**Proteins in term human placental chorionic villi from pregnancies without depression or antidepressant treatment (rows 1–293 of 1466)**

Chorionic villous tissue was sampled from several sites on the fetal side of term placentas shortly after delivery, washed, pooled by placenta and analysed by label-free data-independent mass spectrometry. These placentas come from the control group of a cohort study of depression and serotonin reuptake inhibitor use in pregnancy: the mothers had few or no depressive symptoms late in pregnancy and took no such medication. Chorionic villi are covered by trophoblast and contain fetal blood vessels within a connective-tissue core.

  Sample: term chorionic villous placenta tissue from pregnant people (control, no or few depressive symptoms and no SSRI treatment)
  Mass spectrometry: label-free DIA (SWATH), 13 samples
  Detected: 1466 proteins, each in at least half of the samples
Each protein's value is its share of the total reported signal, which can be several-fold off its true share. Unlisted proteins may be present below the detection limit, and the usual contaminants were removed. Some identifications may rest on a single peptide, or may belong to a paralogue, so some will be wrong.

rank,symbol,accession,protein name,amount (ppm)
1,HBA1,P69905,Hemoglobin subunit alpha,150000
2,HBG2,P69892,Hemoglobin subunit gamma-2,78000
3,HBB,P68871,Hemoglobin subunit beta,48000
4,HBG1,P69891,Hemoglobin subunit gamma-1,42000
5,ALB,P02768,Albumin,27000
6,H4C1,P62805,Histone H4,21000
7,KRT8,P05787,"Keratin, type II cytoskeletal 8",21000
8,VIM,P08670,Vimentin,17000
9,CSH2,P0DML3,Chorionic somatomammotropin hormone 2,12000
10,PRDX2,P32119,Peroxiredoxin-2,8900
11,HSP90B1,P14625,Endoplasmin,7800
12,SERPINA1,P01009,Alpha-1-antitrypsin,7300
13,HSPA5,P11021,Endoplasmic reticulum chaperone BiP,7300
14,KRT19,P08727,"Keratin, type I cytoskeletal 19",7200
15,ANXA5,P08758,Annexin A5,7000
16,LUM,P51884,Lumican,6400
17,MYL6,P60660,Myosin light polypeptide 6,6200
18,KRT18,P05783,"Keratin, type I cytoskeletal 18",6100
19,P4HB,P07237,Protein disulfide-isomerase,6000
20,KRT7,P08729,"Keratin, type II cytoskeletal 7",5000
21,GAPDH,P04406,Glyceraldehyde-3-phosphate dehydrogenase,4800
22,APOA1,P02647,Apolipoprotein A-I,4700
23,ANXA1,P04083,Annexin A1,4600
24,ANXA2,P07355,Annexin A2,4500
25,PPIA,P62937,Peptidyl-prolyl cis-trans isomerase A,4500
26,FGG,P02679,Fibrinogen gamma chain,4400
27,PDIA3,P30101,Protein disulfide-isomerase A3,4200
28,TF,P02787,Serotransferrin,3700
29,YWHAZ,P63104,14-3-3 protein zeta/delta,3600
30,PPIB,P23284,Peptidyl-prolyl cis-trans isomerase B,3500
31,PFN1,P07737,Profilin-1,3500
32,COL14A1,Q05707,Collagen alpha-1(XIV) chain,3300
33,ATP5F1B,P06576,"ATP synthase F(1) complex subunit beta, mitochondrial",3200
34,CALM3,P0DP25,Calmodulin-3,3200
35,CALR,P27797,Calreticulin,3100
36,HSPB1,P04792,Heat shock protein beta-1,2900
37,H1-2,P16403,Histone H1.2,2800
38,MDH2,P40926,"Malate dehydrogenase, mitochondrial",2700
39,FGA,P02671,Fibrinogen alpha chain,2700
40,EEF1A1,P68104,Elongation factor 1-alpha 1,2600
41,S100P,P25815,Protein S100-P,2600
42,HSPE1,P61604,"10 kDa heat shock protein, mitochondrial",2600
43,SLC2A1,P11166,"Solute carrier family 2, facilitated glucose transporter member 1",2600
44,ANXA6,P08133,Annexin A6,2600
45,S100A6,P06703,Protein S100-A6,2500
46,PRDX1,Q06830,Peroxiredoxin-1,2500
47,FN1,P02751,Fibronectin,2500
48,PRDX6,P30041,Peroxiredoxin-6,2500
49,HSPA8,P11142,Heat shock cognate 71 kDa protein,2400
50,LMNA,P02545,Prelamin-A/C,2400
51,COL1A1,P02452,Collagen alpha-1(I) chain,2400
52,TAGLN2,P37802,Transgelin-2,2400
53,TUBA1A,Q71U36,Tubulin alpha-1A chain,2400
54,HBD,P02042,Hemoglobin subunit delta,2300
55,PRDX3,P30048,"Thioredoxin-dependent peroxide reductase, mitochondrial",2200
56,PGK1,P00558,Phosphoglycerate kinase 1,2200
57,ENO1,P06733,Alpha-enolase,2200
58,HPX,P02790,Hemopexin,2100
59,GSTP1,P09211,Glutathione S-transferase P,2000
60,TPI1,P60174,Triosephosphate isomerase,2000
61,ATP5F1A,P25705,"ATP synthase F(1) complex subunit alpha, mitochondrial",2000
62,NID1,P14543,Nidogen-1,1900
63,RPLP2,P05387,Large ribosomal subunit protein P2,1900
64,CLU,P10909,Clusterin,1900
65,NID2,Q14112,Nidogen-2,1800
66,CA1,P00915,Carbonic anhydrase 1,1800
67,HSPA1B,P0DMV9,Heat shock 70 kDa protein 1B,1800
68,VTN,P04004,Vitronectin,1700
69,HSD3B1,P14060,3 beta-hydroxysteroid dehydrogenase/Delta 5-->4-isomerase type 1,1700
70,HNRNPK,P61978,Heterogeneous nuclear ribonucleoprotein K,1700
71,LDHB,P07195,L-lactate dehydrogenase B chain,1700
72,PDIA6,Q15084,Protein disulfide-isomerase A6,1700
73,A2M,P01023,Alpha-2-macroglobulin,1600
74,MYL12A,P19105,Myosin regulatory light chain 12A,1600
75,VCP,P55072,Transitional endoplasmic reticulum ATPase,1600
76,HSPD1,P10809,"60 kDa heat shock protein, mitochondrial",1500
77,TPM4,P67936,Tropomyosin alpha-4 chain,1500
78,ALDOA,P04075,Fructose-bisphosphate aldolase A,1500
79,PRDX5,P30044,"Peroxiredoxin-5, mitochondrial",1500
80,HSP90AB1,P08238,Heat shock protein HSP 90-beta,1500
81,F13A1,P00488,Coagulation factor XIII A chain,1500
82,CYP11A1,P05108,"Cholesterol side-chain cleavage enzyme, mitochondrial",1500
83,YWHAE,P62258,14-3-3 protein epsilon,1500
84,VCL,P18206,Vinculin,1500
85,DES,P17661,Desmin,1400
86,S100A11,P31949,Protein S100-A11,1400
87,COL6A3,P12111,Collagen alpha-3(VI) chain,1400
88,RAB11B,Q15907,Ras-related protein Rab-11B,1400
89,PRKCSH,P14314,Glucosidase 2 subunit beta,1400
90,TAGLN,Q01995,Transgelin,1400
91,FABP5,Q01469,Fatty acid-binding protein 5,1400
92,OGN,P20774,Mimecan,1300
93,CLTC,Q00610,Clathrin heavy chain 1,1300
94,IGHG2,P01859,Immunoglobulin heavy constant gamma 2,1300
95,LGALS1,P09382,Galectin-1,1300
96,RAP1B,P61224,Ras-related protein Rap-1b,1300
97,CTSD,P07339,Cathepsin D,1300
98,IGG1,P0DOX5,Immunoglobulin gamma-1 heavy chain,1300
99,ALPP,P05187,"Alkaline phosphatase, placental type",1300
100,AKR1B1,P15121,Aldo-keto reductase family 1 member B1,1300
101,ERP29,P30040,Endoplasmic reticulum resident protein 29,1200
102,LAMC1,P11047,Laminin subunit gamma-1,1200
103,CLIC1,O00299,Chloride intracellular channel protein 1,1200
104,FGB,P02675,Fibrinogen beta chain,1200
105,LAMB2,P55268,Laminin subunit beta-2,1200
106,GANAB,Q14697,Neutral alpha-glucosidase AB,1200
107,TGM2,P21980,Protein-glutamine gamma-glutamyltransferase 2,1200
108,ANXA4,P09525,Annexin A4,1200
109,GLRX,P35754,Glutaredoxin-1,1200
110,ENDOU,P21128,Uridylate-specific endoribonuclease,1200
111,HSPG2,P98160,Basement membrane-specific heparan sulfate proteoglycan core protein,1200
112,PNP,P00491,Purine nucleoside phosphorylase,1200
113,FABP4,P15090,"Fatty acid-binding protein, adipocyte",1100
114,CALU,O43852,Calumenin,1100
115,HSP90AA1,P07900,Heat shock protein HSP 90-alpha,1100
116,MAOA,P21397,Amine oxidase [flavin-containing] A,1100
117,CAVIN1,Q6NZI2,Caveolae-associated protein 1,1100
118,FKBP2,P26885,Peptidyl-prolyl cis-trans isomerase FKBP2,1100
119,LDHA,P00338,L-lactate dehydrogenase A chain,1100
120,BANF1,O75531,Barrier-to-autointegration factor,1000
121,WARS1,P23381,"Tryptophan--tRNA ligase, cytoplasmic",1000
122,HNRNPA1,P09651,Heterogeneous nuclear ribonucleoprotein A1,1000
123,XRCC5,P13010,X-ray repair cross-complementing protein 5,1000
124,PARK7,Q99497,Parkinson disease protein 7,1000
125,COL1A2,P08123,Collagen alpha-2(I) chain,1000
126,S100A10,P60903,Protein S100-A10,980
127,CAP1,Q01518,Adenylyl cyclase-associated protein 1,980
128,H1-0,P07305,Histone H1.0,970
129,RCN1,Q15293,Reticulocalbin-1,960
130,TFRC,P02786,Transferrin receptor protein 1,950
131,PKM,P14618,Pyruvate kinase PKM,950
132,MIF,P14174,Macrophage migration inhibitory factor,940
133,ACTN4,O43707,Alpha-actinin-4,940
134,HSPA9,P38646,"Stress-70 protein, mitochondrial",930
135,NPM1,P06748,Nucleophosmin,920
136,MYH9,P35579,Myosin-9,920
137,DCN,P07585,Decorin,920
138,COL15A1,P39059,Collagen alpha-1(XV) chain,920
139,TKT,P29401,Transketolase,900
140,C3,P01024,Complement C3,900
141,DLST,P36957,"Dihydrolipoyllysine-residue succinyltransferase component of 2-oxoglutarate dehydrogenase complex, mitochondrial",900
142,RAN,P62826,GTP-binding nuclear protein Ran,890
143,RAB7A,P51149,Ras-related protein Rab-7a,890
144,GNAI2,P04899,Guanine nucleotide-binding protein G(i) subunit alpha-2,880
145,IDH2,P48735,"Isocitrate dehydrogenase [NADP], mitochondrial",880
146,CFL1,P23528,Cofilin-1,870
147,ECH1,Q13011,"Delta(3,5)-Delta(2,4)-dienoyl-CoA isomerase, mitochondrial",860
148,TPM1,P09493,Tropomyosin alpha-1 chain,860
149,ERP44,Q9BS26,Endoplasmic reticulum resident protein 44,860
150,COL6A2,P12110,Collagen alpha-2(VI) chain,850
151,TUBA4A,P68366,Tubulin alpha-4A chain,850
152,FTL,P02792,Ferritin light chain,840
153,TALDO1,P37837,Transaldolase,830
154,RHOA,P61586,Transforming protein RhoA,830
155,PSME1,Q06323,Proteasome activator complex subunit 1,810
156,TTR,P02766,Transthyretin,810
157,ANXA3,P12429,Annexin A3,790
158,MSN,P26038,Moesin,790
159,TPM3,P06753,Tropomyosin alpha-3 chain,780
160,ARPC4,P59998,Actin-related protein 2/3 complex subunit 4,780
161,FTH1,P02794,Ferritin heavy chain,770
162,LMNB2,Q03252,Lamin-B2,770
163,STS,P08842,Steryl-sulfatase,760
164,HSD17B1,P14061,17-beta-hydroxysteroid dehydrogenase type 1,750
165,CYP19A1,P11511,Aromatase,740
166,LAMB1,P07942,Laminin subunit beta-1,740
167,ARPC2,O15144,Actin-related protein 2/3 complex subunit 2,740
168,AK2,P54819,"Adenylate kinase 2, mitochondrial",740
169,EZR,P15311,Ezrin,730
170,DPP4,P27487,Dipeptidyl peptidase 4,730
171,NCL,P19338,Nucleolin,720
172,HSPA2,P54652,Heat shock-related 70 kDa protein 2,720
173,EIF5A,P63241,Eukaryotic translation initiation factor 5A-1,720
174,IGHA1,P01876,Immunoglobulin heavy constant alpha 1,690
175,TTN,Q8WZ42,Titin,690
176,ACTR2,P61160,Actin-related protein 2,680
177,GDI2,P50395,Rab GDP dissociation inhibitor beta,680
178,HMGB3,O15347,High mobility group protein B3,680
179,ACADVL,P49748,"Very long-chain specific acyl-CoA dehydrogenase, mitochondrial",670
180,GSN,P06396,Gelsolin,660
181,SLC4A1,P02730,Band 3 anion transport protein,650
182,COL6A1,P12109,Collagen alpha-1(VI) chain,650
183,PLG,P00747,Plasminogen,650
184,MDH1,P40925,"Malate dehydrogenase, cytoplasmic",650
185,PHB1,P35232,Prohibitin 1,650
186,RPLP0,P05388,Large ribosomal subunit protein uL10,640
187,TGFBI,Q15582,Transforming growth factor-beta-induced protein ig-h3,640
188,FBLN1,P23142,Fibulin-1,640
189,CAPN6,Q9Y6Q1,Calpain-6,630
190,XRCC6,P12956,X-ray repair cross-complementing protein 6,630
191,A1BG,P04217,Alpha-1B-glycoprotein,630
192,IQGAP1,P46940,Ras GTPase-activating-like protein IQGAP1,620
193,PDIA4,P13667,Protein disulfide-isomerase A4,620
194,SERPINH1,P50454,Serpin H1,620
195,LAMA2,P24043,Laminin subunit alpha-2,620
196,CLTA,P09496,Clathrin light chain A,620
197,CYB5R1,Q9UHQ9,NADH-cytochrome b5 reductase 1,610
198,POGLUT3,Q7Z4H8,Protein O-glucosyltransferase 3,600
199,GLUD1,P00367,"Glutamate dehydrogenase 1, mitochondrial",600
200,CNPY2,Q9Y2B0,Protein canopy homolog 2,600
201,AHSG,P02765,Alpha-2-HS-glycoprotein,590
202,FDX1,P10109,"Adrenodoxin, mitochondrial",590
203,AK3,Q9UIJ7,"GTP:AMP phosphotransferase AK3, mitochondrial",590
204,RPN1,P04843,Dolichyl-diphosphooligosaccharide--protein glycosyltransferase subunit 1,590
205,MACROH2A1,O75367,Core histone macro-H2A.1,580
206,DDX39B,Q13838,Spliceosome RNA helicase DDX39B,580
207,DPYSL2,Q16555,Dihydropyrimidinase-related protein 2,570
208,CNDP2,Q96KP4,Cytosolic non-specific dipeptidase,570
209,SOD1,P00441,Superoxide dismutase [Cu-Zn],570
210,CP,P00450,Ceruloplasmin,570
211,UBE2N,P61088,Ubiquitin-conjugating enzyme E2 N,570
212,ARF1,P84077,ADP-ribosylation factor 1,570
213,APMAP,Q9HDC9,Adipocyte plasma membrane-associated protein,570
214,HSD11B2,P80365,11-beta-hydroxysteroid dehydrogenase type 2,560
215,RPN2,P04844,Dolichyl-diphosphooligosaccharide--protein glycosyltransferase subunit 2,560
216,CLTB,P09497,Clathrin light chain B,560
217,ECHS1,P30084,"Enoyl-CoA hydratase, mitochondrial",560
218,TLN1,Q9Y490,Talin-1,550
219,RRBP1,Q9P2E9,Ribosome-binding protein 1,550
220,ST13,P50502,Hsc70-interacting protein,540
221,GLO1,Q04760,Lactoylglutathione lyase,540
222,ATP5PD,O75947,"ATP synthase peripheral stalk subunit d, mitochondrial",540
223,CTSC,P53634,Dipeptidyl peptidase 1,540
224,AHCY,P23526,Adenosylhomocysteinase,540
225,BPGM,P07738,Bisphosphoglycerate mutase,530
226,H2BC14,Q99879,Histone H2B type 1-M,530
227,DDOST,P39656,Dolichyl-diphosphooligosaccharide--protein glycosyltransferase 48 kDa subunit,530
228,ACTN1,P12814,Alpha-actinin-1,530
229,RPS12,P25398,Small ribosomal subunit protein eS12,530
230,COL4A2,P08572,Collagen alpha-2(IV) chain,530
231,FLNA,P21333,Filamin-A,530
232,ITGB1,P05556,Integrin beta-1,530
233,GSTO1,P78417,Glutathione S-transferase omega-1,530
234,ACTR3,P61158,Actin-related protein 3,520
235,IGKV3-20,P01619,Immunoglobulin kappa variable 3-20,520
236,RPS3,P23396,Small ribosomal subunit protein uS3,520
237,COL4A1,P02462,Collagen alpha-1(IV) chain,520
238,EEF2,P13639,Elongation factor 2,520
239,UQCRC1,P31930,"Cytochrome b-c1 complex subunit 1, mitochondrial",520
240,BLVRB,P30043,Flavin reductase (NADPH),510
241,RPS28,P62857,Small ribosomal subunit protein eS28,510
242,STIP1,P31948,Stress-induced-phosphoprotein 1,510
243,RPSA,P08865,Small ribosomal subunit protein uS2,510
244,ITGA6,P23229,Integrin alpha-6,510
245,SRSF1,Q07955,Serine/arginine-rich splicing factor 1,500
246,TXNDC5,Q8NBS9,Thioredoxin domain-containing protein 5,500
247,LAP3,P28838,Cytosol aminopeptidase,500
248,KNG1,P01042,Kininogen-1,500
249,COX7A2,P14406,"Cytochrome c oxidase subunit 7A2, mitochondrial",500
250,CAPZB,P47756,F-actin-capping protein subunit beta,500
251,VDAC1,P21796,Non-selective voltage-gated ion channel VDAC1,500
252,HNRNPD,Q14103,Heterogeneous nuclear ribonucleoprotein D0,500
253,IDH1,O75874,Isocitrate dehydrogenase [NADP] cytoplasmic,500
254,PRELP,P51888,Prolargin,490
255,CD59,P13987,CD59 glycoprotein,490
256,PEBP1,P30086,Phosphatidylethanolamine-binding protein 1,480
257,PSG9,Q00887,Pregnancy-specific beta-1-glycoprotein 9,480
258,RPLP1,P05386,Large ribosomal subunit protein P1,470
259,HBZ,P02008,Hemoglobin subunit zeta,470
260,UBE2V1,Q13404,Ubiquitin-conjugating enzyme E2 variant 1,470
261,HYOU1,Q9Y4L1,Hypoxia up-regulated protein 1,470
262,CAPZA1,P52907,F-actin-capping protein subunit alpha-1,470
263,CTSB,P07858,Cathepsin B,470
264,SRI,P30626,Sorcin,470
265,DAB2,P98082,Disabled homolog 2,460
266,PSMA7,O14818,Proteasome subunit alpha type-7,460
267,LAMA4,Q16363,Laminin subunit alpha-4,460
268,HNRNPA2B1,P22626,Heterogeneous nuclear ribonucleoproteins A2/B1,460
269,TXN,P10599,Thioredoxin,450
270,SET,Q01105,Protein SET,450
271,VDAC2,P45880,Non-selective voltage-gated ion channel VDAC2,450
272,PSG1,P11464,Pregnancy-specific beta-1-glycoprotein 1,450
273,VAPA,Q9P0L0,Vesicle-associated membrane protein-associated protein A,440
274,ARHGDIA,P52565,Rho GDP-dissociation inhibitor 1,440
275,KCTD12,Q96CX2,BTB/POZ domain-containing protein KCTD12,440
276,PGAM1,P18669,Phosphoglycerate mutase 1,440
277,EEF1B2,P24534,Elongation factor 1-beta,440
278,COL18A1,P39060,Collagen alpha-1(XVIII) chain,440
279,TINAGL1,Q9GZM7,Tubulointerstitial nephritis antigen-like,440
280,SERPINA3,P01011,Alpha-1-antichymotrypsin,440
281,TUBB,P07437,Tubulin beta chain,440
282,RPL12,P30050,Large ribosomal subunit protein uL11,440
283,SERPINB2,P05120,Plasminogen activator inhibitor 2,430
284,SNRPD3,P62318,Small nuclear ribonucleoprotein Sm D3,430
285,SND1,Q7KZF4,Staphylococcal nuclease domain-containing protein 1,430
286,AGT,P01019,Angiotensinogen,430
287,CA2,P00918,Carbonic anhydrase 2,430
288,PLEC,Q15149,Plectin,430
289,PSG2,P11465,Pregnancy-specific beta-1-glycoprotein 2,430
290,UGP2,Q16851,UTP--glucose-1-phosphate uridylyltransferase,430
291,ITIH4,Q14624,Inter-alpha-trypsin inhibitor heavy chain H4,430
292,YWHAG,P61981,14-3-3 protein gamma,420
293,CANX,P27824,Calnexin,420

Fetal haemoglobin gamma chains rank near the top alongside the adult alpha and beta chains, showing that fetal blood in the villous capillaries remains despite washing; albumin, fibrinogen and transferrin also point to residual blood. Trophoblast features are prominent, including the epithelial keratins 7, 8, 18 and 19, placental lactogen (CSH2), the glucose transporter GLUT1 (SLC2A1) and S100P, while lumican, collagen XIV and vimentin reflect the villous stroma.